## XRCC1 DNA-repair protein XRCC1 in Arabidopsis thaliana [Q24JK4]

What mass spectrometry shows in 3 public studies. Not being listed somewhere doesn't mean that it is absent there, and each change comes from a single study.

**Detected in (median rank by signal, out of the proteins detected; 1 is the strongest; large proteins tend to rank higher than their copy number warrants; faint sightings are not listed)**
* whole plant [#4800 of 10000 (1 study)]
* seedling [#3800 of 5800 (1 study)]

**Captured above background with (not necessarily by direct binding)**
* biotin-labelled streptavidin pull-downs from transgenic Arabidopsis thaliana seedlings expressing nuclear TurboID-YFP; histone H2B-TurboID pull-down vs nuclear TurboID-YFP control: 3.4× (n=3)